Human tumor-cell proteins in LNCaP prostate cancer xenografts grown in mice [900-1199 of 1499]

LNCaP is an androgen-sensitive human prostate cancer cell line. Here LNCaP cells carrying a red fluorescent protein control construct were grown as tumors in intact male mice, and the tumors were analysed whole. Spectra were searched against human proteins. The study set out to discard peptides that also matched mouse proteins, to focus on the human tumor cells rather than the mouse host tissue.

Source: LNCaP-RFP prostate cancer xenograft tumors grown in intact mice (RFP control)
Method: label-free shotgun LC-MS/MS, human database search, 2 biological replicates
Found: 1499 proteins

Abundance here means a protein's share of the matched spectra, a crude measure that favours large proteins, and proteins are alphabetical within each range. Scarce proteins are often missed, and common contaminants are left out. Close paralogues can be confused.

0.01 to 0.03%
{"gene": "ABCC1", "name": "Multidrug resistance-associated protein 1"}
{"gene": "ABCC4", "name": "ATP-binding cassette sub-family C member 4"}
{"gene": "ABCF1", "name": "ATP-binding cassette sub-family F member 1"}
{"gene": "ABHD14B", "name": "Putative protein-lysine deacylase ABHD14B"}
{"gene": "ACADS", "name": "Short-chain specific acyl-CoA dehydrogenase, mitochondrial"}
{"gene": "ACBD3", "name": "Golgi resident protein GCP60"}
{"gene": "ACO1", "name": "Cytoplasmic aconitate hydratase"}
{"gene": "ACTR1A", "name": "Alpha-centractin"}
{"gene": "ACY1", "name": "Aminoacylase-1"}
{"gene": "ADI1", "name": "Acireductone dioxygenase"}
{"gene": "ADK", "name": "Adenosine kinase"}
{"gene": "ADSL", "name": "Adenylosuccinate lyase"}
{"gene": "AIMP2", "name": "Aminoacyl tRNA synthase complex-interacting multifunctional protein 2"}
{"gene": "AKAP1", "name": "A-kinase anchor protein 1, mitochondrial"}
{"gene": "ALDH1B1", "name": "Aldehyde dehydrogenase X, mitochondrial"}
{"gene": "ANPEP", "name": "Aminopeptidase N"}
{"gene": "ANXA1", "name": "Annexin A1"}
{"gene": "API5", "name": "Apoptosis inhibitor 5"}
{"gene": "ARFGEF3", "name": "Brefeldin A-inhibited guanine nucleotide-exchange protein 3"}
{"gene": "ARL3", "name": "ADP-ribosylation factor-like protein 3"}
{"gene": "ASRGL1", "name": "Isoaspartyl peptidase/L-asparaginase"}
{"gene": "ATP5MG", "name": "ATP synthase F(0) complex subunit g, mitochondrial"}
{"gene": "ATP5MK", "name": "ATP synthase F(0) complex subunit k, mitochondrial"}
{"gene": "ATP5PF", "name": "ATP synthase peripheral stalk subunit F6, mitochondrial"}
{"gene": "ATP6V1H", "name": "V-type proton ATPase subunit H"}
{"gene": "BANF1", "name": "Barrier-to-autointegration factor"}
{"gene": "BLMH", "name": "Bleomycin hydrolase"}
{"gene": "BPGM", "name": "Bisphosphoglycerate mutase"}
{"gene": "BPNT1", "name": "3'(2'),5'-bisphosphate nucleotidase 1"}
{"gene": "BROX", "name": "BRO1 domain-containing protein BROX"}
{"gene": "BTF3", "name": "Transcription factor BTF3"}
{"gene": "BUB3", "name": "Mitotic checkpoint protein BUB3"}
{"gene": "BZW1", "name": "eIF5-mimic protein 2"}
{"gene": "BZW2", "name": "eIF5-mimic protein 1"}
{"gene": "CAB39L", "name": "Calcium-binding protein 39-like"}
{"gene": "CAD", "name": "Multifunctional protein CAD"}
{"gene": "CAPRIN1", "name": "Caprin-1"}
{"gene": "CAST", "name": "Calpastatin"}
{"gene": "CCDC47", "name": "PAT complex subunit CCDC47"}
{"gene": "CD81", "name": "CD81 antigen"}
{"gene": "CD99", "name": "CD99 antigen"}
{"gene": "CHCHD3", "name": "MICOS complex subunit MIC19"}
{"gene": "CIAPIN1", "name": "Anamorsin"}
{"gene": "CLPP", "name": "ATP-dependent Clp protease proteolytic subunit, mitochondrial"}
{"gene": "CLTA", "name": "Clathrin light chain A"}
{"gene": "CNPY2", "name": "Protein canopy homolog 2"}
{"gene": "COL2A1", "name": "Collagen alpha-1(II) chain"}
{"gene": "COPS3", "name": "COP9 signalosome complex subunit 3"}
{"gene": "COPS4", "name": "COP9 signalosome complex subunit 4"}
{"gene": "COX5B", "name": "Cytochrome c oxidase subunit 5B, mitochondrial"}
{"gene": "COX6C", "name": "Cytochrome c oxidase subunit 6C"}
{"gene": "CPT1A", "name": "Carnitine O-palmitoyltransferase 1, liver isoform"}
{"gene": "CTPS1", "name": "CTP synthase 1"}
{"gene": "CTSH", "name": "Pro-cathepsin H"}
{"gene": "DAZAP1", "name": "DAZ-associated protein 1"}
{"gene": "DBT", "name": "Lipoamide acyltransferase component of branched-chain alpha-keto acid dehydrogenase complex, mitochondrial"}
{"gene": "DCPS", "name": "m7GpppX diphosphatase"}
{"gene": "DCTN2", "name": "Dynactin subunit 2"}
{"gene": "DDI2", "name": "Protein DDI1 homolog 2"}
{"gene": "DDTL", "name": "D-dopachrome decarboxylase-like protein"}
{"gene": "DECR1", "name": "2,4-dienoyl-CoA reductase [(3E)-enoyl-CoA-producing], mitochondrial"}
{"gene": "DEK", "name": "Protein DEK"}
{"gene": "DHFR", "name": "Dihydrofolate reductase"}
{"gene": "DKC1", "name": "H/ACA ribonucleoprotein complex subunit DKC1"}
{"gene": "DMD", "name": "Dystrophin"}
{"gene": "DNAJB11", "name": "DnaJ homolog subfamily B member 11"}
{"gene": "DNAJC5", "name": "DnaJ homolog subfamily C member 5"}
{"gene": "DNM1L", "name": "Dynamin-1-like protein"}
{"gene": "DPP7", "name": "Dipeptidyl peptidase 2"}
{"gene": "DSG2", "name": "Desmoglein-2"}
{"gene": "DTNBP1", "name": "Dysbindin"}
{"gene": "DUT", "name": "Deoxyuridine 5'-triphosphate nucleotidohydrolase, mitochondrial"}
{"gene": "DVL2", "name": "Segment polarity protein dishevelled homolog DVL-2"}
{"gene": "DYNC1LI1", "name": "Cytoplasmic dynein 1 light intermediate chain 1"}
{"gene": "DYNLL2", "name": "Dynein light chain 2, cytoplasmic"}
{"gene": "EARS2", "name": "Nondiscriminating glutamyl-tRNA synthetase EARS2, mitochondrial"}
{"gene": "EFTUD2", "name": "116 kDa U5 small nuclear ribonucleoprotein component"}
{"gene": "EIF1", "name": "Eukaryotic translation initiation factor 1"}
{"gene": "EIF3M", "name": "Eukaryotic translation initiation factor 3 subunit M"}
{"gene": "EIF5B", "name": "Eukaryotic translation initiation factor 5B"}
{"gene": "EMC1", "name": "ER membrane protein complex subunit 1"}
{"gene": "EMD", "name": "Emerin"}
{"gene": "ENOPH1", "name": "Enolase-phosphatase E1"}
{"gene": "EPS15", "name": "Epidermal growth factor receptor substrate 15"}
{"gene": "EPS15L1", "name": "Epidermal growth factor receptor substrate 15-like 1"}
{"gene": "ERH", "name": "Enhancer of rudimentary homolog"}
{"gene": "ERLIN2", "name": "Erlin-2"}
{"gene": "FAF2", "name": "FAS-associated factor 2"}
{"gene": "FAM210B", "name": "Protein FAM210B, mitochondrial"}
{"gene": "FDXR", "name": "NADPH:adrenodoxin oxidoreductase, mitochondrial"}
{"gene": "G3BP2", "name": "Ras GTPase-activating protein-binding protein 2"}
{"gene": "G6PD", "name": "Glucose-6-phosphate 1-dehydrogenase"}
{"gene": "GAA", "name": "Lysosomal alpha-glucosidase"}
{"gene": "GALNT2", "name": "Polypeptide N-acetylgalactosaminyltransferase 2"}
{"gene": "GALNT7", "name": "N-acetylgalactosaminyltransferase 7"}
{"gene": "GART", "name": "Trifunctional purine biosynthetic protein adenosine-3"}
{"gene": "GDF15", "name": "Growth/differentiation factor 15"}
{"gene": "GFM1", "name": "Elongation factor G, mitochondrial"}
{"gene": "GFUS", "name": "GDP-L-fucose synthase"}
{"gene": "GLOD4", "name": "Glyoxalase domain-containing protein 4"}
{"gene": "GLRX3", "name": "Glutaredoxin-3"}
{"gene": "GMPS", "name": "GMP synthase [glutamine-hydrolyzing]"}
{"gene": "GNAI3", "name": "Guanine nucleotide-binding protein G(i) subunit alpha-3"}
{"gene": "GNB1", "name": "Guanine nucleotide-binding protein G(I)/G(S)/G(T) subunit beta-1"}
{"gene": "GNB2", "name": "Guanine nucleotide-binding protein G(I)/G(S)/G(T) subunit beta-2"}
{"gene": "GNL3", "name": "Guanine nucleotide-binding protein-like 3"}
{"gene": "GNS", "name": "N-acetylglucosamine-6-sulfatase"}
{"gene": "GOLGA2", "name": "Golgin subfamily A member 2"}
{"gene": "GOLGA3", "name": "Golgin subfamily A member 3"}
{"gene": "GRSF1", "name": "G-rich sequence factor 1"}
{"gene": "GSK3B", "name": "Glycogen synthase kinase-3 beta"}
{"gene": "GSTK1", "name": "Glutathione S-transferase kappa 1"}
{"gene": "GULP1", "name": "PTB domain-containing engulfment adapter protein 1"}
{"gene": "GUSB", "name": "Beta-glucuronidase"}
{"gene": "H2AC18", "name": "Histone H2A type 2-A"}
{"gene": "HADH", "name": "Hydroxyacyl-coenzyme A dehydrogenase, mitochondrial"}
{"gene": "HAGH", "name": "Hydroxyacylglutathione hydrolase, mitochondrial"}
{"gene": "HDHD5", "name": "Haloacid dehalogenase-like hydrolase domain-containing 5"}
{"gene": "HIBADH", "name": "3-hydroxyisobutyrate dehydrogenase, mitochondrial"}
{"gene": "HINT2", "name": "Adenosine 5'-monophosphoramidase HINT2"}
{"gene": "HK2", "name": "Hexokinase-2"}
{"gene": "HNRNPAB", "name": "Heterogeneous nuclear ribonucleoprotein A/B"}
{"gene": "HNRNPH2", "name": "Heterogeneous nuclear ribonucleoprotein H2"}
{"gene": "HOOK1", "name": "Protein Hook homolog 1"}
{"gene": "ILVBL", "name": "2-hydroxyacyl-CoA lyase 2"}
{"gene": "IPO7", "name": "Importin-7"}
{"gene": "IQGAP2", "name": "Ras GTPase-activating-like protein IQGAP2"}
{"gene": "ISOC2", "name": "Isochorismatase domain-containing protein 2"}
{"gene": "JAG1", "name": "Protein jagged-1"}
{"gene": "JPT2", "name": "Jupiter microtubule associated homolog 2"}
{"gene": "KATNAL2", "name": "Katanin p60 ATPase-containing subunit A-like 2"}
{"gene": "KHDRBS1", "name": "KH domain-containing, RNA-binding, signal transduction-associated protein 1"}
{"gene": "KIAA1217", "name": "Sickle tail protein homolog"}
{"gene": "LARP7", "name": "La-related protein 7"}
{"gene": "LIMCH1", "name": "LIM and calponin homology domains-containing protein 1"}
{"gene": "LUC7L3", "name": "Luc7-like protein 3"}
{"gene": "LYPLA1", "name": "Acyl-protein thioesterase 1"}
{"gene": "LYST", "name": ""}
{"gene": "MACF1", "name": "Microtubule-actin cross-linking factor 1, isoforms 1/2/3/4/5"}
{"gene": "MAOB", "name": "Amine oxidase [flavin-containing] B"}
{"gene": "MAP2K1", "name": "Dual specificity mitogen-activated protein kinase kinase 1"}
{"gene": "MARS1", "name": "Methionine--tRNA ligase, cytoplasmic"}
{"gene": "MCM2", "name": "DNA replication licensing factor MCM2"}
{"gene": "MCM3", "name": "DNA replication licensing factor MCM3"}
{"gene": "MCM4", "name": "DNA replication licensing factor MCM4"}
{"gene": "MCM6", "name": "DNA replication licensing factor MCM6"}
{"gene": "MCTS1", "name": "Malignant T-cell-amplified sequence 1"}
{"gene": "MESD", "name": "LRP chaperone MESD"}
{"gene": "MGST1", "name": "Microsomal glutathione S-transferase 1"}
{"gene": "MLEC", "name": "Malectin"}
{"gene": "MRE11", "name": "Double-strand break repair protein MRE11"}
{"gene": "NAA50", "name": "N-alpha-acetyltransferase 50"}
{"gene": "NAE1", "name": "NEDD8-activating enzyme E1 regulatory subunit"}
{"gene": "NAGLU", "name": "Alpha-N-acetylglucosaminidase"}
{"gene": "NAT10", "name": "RNA cytidine acetyltransferase"}
{"gene": "NAXE", "name": "NAD(P)H-hydrate epimerase"}
{"gene": "NCKAP1", "name": "Nck-associated protein 1"}
{"gene": "NCLN", "name": "BOS complex subunit NCLN"}
{"gene": "NDUFA10", "name": "NADH dehydrogenase [ubiquinone] 1 alpha subcomplex subunit 10, mitochondrial"}
{"gene": "NDUFA9", "name": "NADH dehydrogenase [ubiquinone] 1 alpha subcomplex subunit 9, mitochondrial"}
{"gene": "NDUFB6", "name": "NADH dehydrogenase [ubiquinone] 1 beta subcomplex subunit 6"}
{"gene": "NDUFS2", "name": "NADH dehydrogenase [ubiquinone] iron-sulfur protein 2, mitochondrial"}
{"gene": "NDUFS7", "name": "NADH dehydrogenase [ubiquinone] iron-sulfur protein 7, mitochondrial"}
{"gene": "NEDD8", "name": "Ubiquitin-like protein NEDD8"}
{"gene": "NIPSNAP1", "name": "Protein NipSnap homolog 1"}
{"gene": "NIPSNAP2", "name": "Protein NipSnap homolog 2"}
{"gene": "NOMO1", "name": "BOS complex subunit NOMO1"}
{"gene": "NPLOC4", "name": "Nuclear protein localization protein 4 homolog"}
{"gene": "NRP1", "name": "Neuropilin-1"}
{"gene": "NUDT21", "name": "Cleavage and polyadenylation specificity factor subunit 5"}
{"gene": "NUP155", "name": "Nuclear pore complex protein Nup155"}
{"gene": "NUP210", "name": "Nuclear pore membrane glycoprotein 210"}
{"gene": "NUP93", "name": "Nuclear pore complex protein Nup93"}
{"gene": "OCIAD2", "name": "OCIA domain-containing protein 2"}
{"gene": "OSBP", "name": "Oxysterol-binding protein 1"}
{"gene": "OSTF1", "name": "Osteoclast-stimulating factor 1"}
{"gene": "PAFAH1B2", "name": "Platelet-activating factor acetylhydrolase IB subunit alpha2"}
{"gene": "PAK4", "name": "Serine/threonine-protein kinase PAK 4"}
{"gene": "PC", "name": "Pyruvate carboxylase, mitochondrial"}
{"gene": "PCCB", "name": "Propionyl-CoA carboxylase beta chain, mitochondrial"}
{"gene": "PCK2", "name": "Phosphoenolpyruvate carboxykinase [GTP], mitochondrial"}
{"gene": "PCMT1", "name": "Protein-L-isoaspartate(D-aspartate) O-methyltransferase"}
{"gene": "PEA15", "name": "Astrocytic phosphoprotein PEA-15"}
{"gene": "PELO", "name": "Protein pelota homolog"}
{"gene": "PFDN5", "name": "Prefoldin subunit 5"}
{"gene": "PGAM5", "name": "Serine/threonine-protein phosphatase PGAM5, mitochondrial"}
{"gene": "PGM3", "name": "Phosphoacetylglucosamine mutase"}
{"gene": "PHPT1", "name": "14 kDa phosphohistidine phosphatase"}
{"gene": "POLR2A", "name": "DNA-directed RNA polymerase II subunit RPB1"}
{"gene": "POLR2H", "name": "DNA-directed RNA polymerases I, II, and III subunit RPABC3"}
{"gene": "POSTN", "name": "Periostin"}
{"gene": "PPA2", "name": "Inorganic pyrophosphatase 2, mitochondrial"}
{"gene": "PPP1R12A", "name": "Protein phosphatase 1 regulatory subunit 12A"}
{"gene": "PPP3CA", "name": "Protein phosphatase 3 catalytic subunit alpha"}
{"gene": "PPP6C", "name": "Serine/threonine-protein phosphatase 6 catalytic subunit"}
{"gene": "PRKAR2B", "name": "cAMP-dependent protein kinase type II-beta regulatory subunit"}
{"gene": "PRKD1", "name": "Serine/threonine-protein kinase D1"}
{"gene": "PRMT5", "name": "Protein arginine N-methyltransferase 5"}
{"gene": "PRPF19", "name": "Pre-mRNA-processing factor 19"}
{"gene": "PRRC1", "name": "Protein PRRC1"}
{"gene": "PRRC2C", "name": "Protein PRRC2C"}
{"gene": "PSMB2", "name": "Proteasome subunit beta type-2"}
{"gene": "PSMB3", "name": "Proteasome subunit beta type-3"}
{"gene": "PSMB6", "name": "Proteasome subunit beta type-6"}
{"gene": "PSMD7", "name": "26S proteasome non-ATPase regulatory subunit 7"}
{"gene": "PSMD9", "name": "26S proteasome non-ATPase regulatory subunit 9"}
{"gene": "PSME2", "name": "Proteasome activator complex subunit 2"}
{"gene": "PTMS", "name": "Parathymosin"}
{"gene": "PTPN11", "name": "Tyrosine-protein phosphatase non-receptor type 11"}
{"gene": "PTRH2", "name": "Peptidyl-tRNA hydrolase 2, mitochondrial"}
{"gene": "PURA", "name": "Transcriptional activator protein Pur-alpha"}
{"gene": "PYCR2", "name": "Pyrroline-5-carboxylate reductase 2"}
{"gene": "RAB21", "name": "Ras-related protein Rab-21"}
{"gene": "RANBP1", "name": "Ran-specific GTPase-activating protein"}
{"gene": "RANGAP1", "name": "Ran GTPase-activating protein 1"}
{"gene": "RBBP7", "name": "Histone-binding protein RBBP7"}
{"gene": "RBM25", "name": "RNA-binding protein 25"}
{"gene": "RBM39", "name": "RNA-binding protein 39"}
{"gene": "RBM47", "name": "RNA-binding protein 47"}
{"gene": "RCC1", "name": "Regulator of chromosome condensation"}
{"gene": "RCC2", "name": "Protein RCC2"}
{"gene": "RCN1", "name": "Reticulocalbin-1"}
{"gene": "RCN2", "name": "Reticulocalbin-2"}
{"gene": "RCN3", "name": "Reticulocalbin-3"}
{"gene": "REEP6", "name": "Receptor expression-enhancing protein 6"}
{"gene": "RMDN1", "name": "Regulator of microtubule dynamics protein 1"}
{"gene": "RNPEP", "name": "Aminopeptidase B"}
{"gene": "RNPS1", "name": "RNA-binding protein with serine-rich domain 1"}
{"gene": "RPGR", "name": "X-linked retinitis pigmentosa GTPase regulator"}
{"gene": "RPL21", "name": "Large ribosomal subunit protein eL21"}
{"gene": "RPL31", "name": "Large ribosomal subunit protein eL31"}
{"gene": "RPL35", "name": "Large ribosomal subunit protein uL29"}
{"gene": "RPLP0P6", "name": "Putative ribosomal protein uL10-like"}
{"gene": "RPLP1", "name": "Large ribosomal subunit protein P1"}
{"gene": "RPS23", "name": "Small ribosomal subunit protein uS12"}
{"gene": "RPS26", "name": "Small ribosomal subunit protein eS26"}
{"gene": "RPS28", "name": "Small ribosomal subunit protein eS28"}
{"gene": "RRM2", "name": "Ribonucleoside-diphosphate reductase subunit M2"}
{"gene": "RRP12", "name": "RRP12-like protein"}
{"gene": "RTN3", "name": "Reticulon-3"}
{"gene": "SAFB", "name": "Scaffold attachment factor B1"}
{"gene": "SAR1A", "name": "Small COPII coat GTPase SAR1A"}
{"gene": "SARNP", "name": "SAP domain-containing ribonucleoprotein"}
{"gene": "SCARB2", "name": "Lysosome membrane protein 2"}
{"gene": "SEC31A", "name": "Protein transport protein Sec31A"}
{"gene": "SEC61B", "name": "Protein transport protein Sec61 subunit beta"}
{"gene": "SERPINA3", "name": "Alpha-1-antichymotrypsin"}
{"gene": "SF1", "name": "Splicing factor 1"}
{"gene": "SF3B5", "name": "Splicing factor 3B subunit 5"}
{"gene": "SGTA", "name": "Small glutamine-rich tetratricopeptide repeat-containing protein alpha"}
{"gene": "SLC25A10", "name": "Mitochondrial dicarboxylate carrier"}
{"gene": "SMARCD2", "name": "SWI/SNF-related matrix-associated actin-dependent regulator of chromatin subfamily D member 2"}
{"gene": "SMCHD1", "name": "Structural maintenance of chromosomes flexible hinge domain-containing protein 1"}
{"gene": "SNRPE", "name": "Small nuclear ribonucleoprotein E"}
{"gene": "SRI", "name": "Sorcin"}
{"gene": "SRM", "name": "Spermidine synthase"}
{"gene": "SRP72", "name": "Signal recognition particle subunit SRP72"}
{"gene": "SRP9", "name": "Signal recognition particle 9 kDa protein"}
{"gene": "SRPRB", "name": "Signal recognition particle receptor subunit beta"}
{"gene": "SRRM1", "name": "Serine/arginine repetitive matrix protein 1"}
{"gene": "SRSF6", "name": "Serine/arginine-rich splicing factor 6"}
{"gene": "SRSF7", "name": "Serine/arginine-rich splicing factor 7"}
{"gene": "SSBP1", "name": "Single-stranded DNA-binding protein, mitochondrial"}
{"gene": "STAT3", "name": "Signal transducer and activator of transcription 3"}
{"gene": "STMN1", "name": "Stathmin"}
{"gene": "STOM", "name": "Stomatin"}
{"gene": "SUCLG1", "name": "Succinate--CoA ligase [ADP/GDP-forming] subunit alpha, mitochondrial"}
{"gene": "SUPT5H", "name": "Transcription elongation factor SPT5"}
{"gene": "SYT4", "name": "Synaptotagmin-4"}
{"gene": "TANC2", "name": "Protein TANC2"}
{"gene": "TIMM13", "name": "Mitochondrial import inner membrane translocase subunit Tim13"}
{"gene": "TIMM44", "name": "Mitochondrial import inner membrane translocase subunit TIM44"}
{"gene": "TIMM50", "name": "Mitochondrial import inner membrane translocase subunit TIM50"}
{"gene": "TIMM9", "name": "Mitochondrial import inner membrane translocase subunit Tim9"}
{"gene": "TOMM22", "name": "Mitochondrial import receptor subunit TOM22 homolog"}
{"gene": "TOMM40", "name": "Mitochondrial import receptor subunit TOM40 homolog"}
{"gene": "TPP1", "name": "Tripeptidyl-peptidase 1"}
{"gene": "TRA2B", "name": "Transformer-2 protein homolog beta"}
{"gene": "TSC22D1", "name": "TSC22 domain family protein 1"}
{"gene": "TSPAN14", "name": "Tetraspanin-14"}
{"gene": "TSPY3", "name": "Testis-specific Y-encoded protein 3"}
{"gene": "TUBB3", "name": "Tubulin beta-3 chain"}
{"gene": "UBA2", "name": "SUMO-activating enzyme subunit 2"}
{"gene": "UBA3", "name": "NEDD8-activating enzyme E1 catalytic subunit"}
{"gene": "UBE2D2", "name": "Ubiquitin-conjugating enzyme E2 D2"}
{"gene": "UBE2E2", "name": "Ubiquitin-conjugating enzyme E2 E2"}
{"gene": "UBE2V1", "name": "Ubiquitin-conjugating enzyme E2 variant 1"}
{"gene": "UBQLN1", "name": "Ubiquilin-1"}
{"gene": "UBR4", "name": "E3 ubiquitin-protein ligase UBR4"}
{"gene": "UBXN1", "name": "UBX domain-containing protein 1"}
{"gene": "UFD1", "name": "Ubiquitin recognition factor in ER-associated degradation protein 1"}
{"gene": "UFM1", "name": "Ubiquitin-fold modifier 1"}
{"gene": "UGGT1", "name": "UDP-glucose:glycoprotein glucosyltransferase 1"}
{"gene": "UPF1", "name": "Regulator of nonsense transcripts 1"}
{"gene": "VBP1", "name": "Prefoldin subunit 3"}
{"gene": "WTAP", "name": "Pre-mRNA-splicing regulator WTAP"}
{"gene": "XPNPEP1", "name": "Xaa-Pro aminopeptidase 1"}
{"gene": "YKT6", "name": "Synaptobrevin homolog YKT6"}
{"gene": "YTHDF2", "name": "YTH domain-containing family protein 2"}
{"gene": "ZMPSTE24", "name": "CAAX prenyl protease 1 homolog"}